Title: Saccharomyces cerevisiae CSR2, Transcription factor CSR2 [Q12734]

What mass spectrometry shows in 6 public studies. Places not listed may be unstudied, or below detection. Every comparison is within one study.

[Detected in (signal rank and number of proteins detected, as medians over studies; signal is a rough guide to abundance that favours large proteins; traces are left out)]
cultured cells [rank 2700 of 4400 (3 studies, 2500 to 2700)]

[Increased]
Saccharomyces cerevisiae BY4741 cells | 2 h glycerol at 37°C vs glucose, wild type | 28-fold (n=4)
whole cells of Saccharomyces cerevisiae strain BY4741 | oleate vs glucose as carbon source | 2.2-fold (n=4)

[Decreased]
Saccharomyces cerevisiae cells | 30 min recovery vs YPE growth, wild type | 3.1-fold (n=3)
Saccharomyces cerevisiae cells | 2 h recovery vs YPE growth, wild type | 4.5-fold (n=3)
mitochondria isolated from Saccharomyces cerevisiae YPH499 cells | 37 °C vs 23 °C in wild type | 2.9-fold (n=4)